Ubiquitin carboxyl-terminal hydrolase 36 (scny) in Drosophila melanogaster [Q9VRP5]

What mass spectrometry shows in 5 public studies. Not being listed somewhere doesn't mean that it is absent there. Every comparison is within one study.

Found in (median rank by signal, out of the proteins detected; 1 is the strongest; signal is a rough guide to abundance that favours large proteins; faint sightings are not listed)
S2R+ cells [rank 2600 of 4200 (1 study)]
larva [rank 3400 of 5000 (1 study)]
prepupa [rank 4100 of 6900 (1 study)]

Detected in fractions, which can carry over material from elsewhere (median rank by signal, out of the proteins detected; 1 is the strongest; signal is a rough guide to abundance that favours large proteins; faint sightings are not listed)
embryo, nucleus [rank 670 of 3600 (1 study)]
Kc167 cells, nucleus [rank 840 of 3600 (1 study)]

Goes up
Fl(2)d knockdown vs lacZ control knockdown — Drosophila S2R+ cells — 1.5× (n=4)

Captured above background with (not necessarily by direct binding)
UV crosslinked vs non-crosslinked — oligo-dT polyA+ RNA pull-downs from Drosophila S2 cells — 7.8× (n=3)
formaldehyde crosslinked vs non-crosslinked — oligo-dT polyA+ RNA pull-downs from Drosophila S2 cells — 8.4× (n=3)